== nagZ Beta-hexosaminidase, Proteus mirabilis [B4EVE7] ==

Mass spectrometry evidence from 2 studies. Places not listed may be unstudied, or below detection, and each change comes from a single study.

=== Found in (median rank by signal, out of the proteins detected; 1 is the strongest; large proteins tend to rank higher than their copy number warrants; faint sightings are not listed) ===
  biofilm (Proteus mirabilis with Escherichia coli): rank 740 of 5300 (1 study)
  biofilm (Proteus mirabilis with Escherichia coli with Enterococcus faecalis): rank 820 of 5700 (1 study)
  biofilm (Proteus mirabilis with Enterococcus faecalis): rank 840 of 5000 (1 study)
  cultured cells: rank 740 of 1700 (1 study)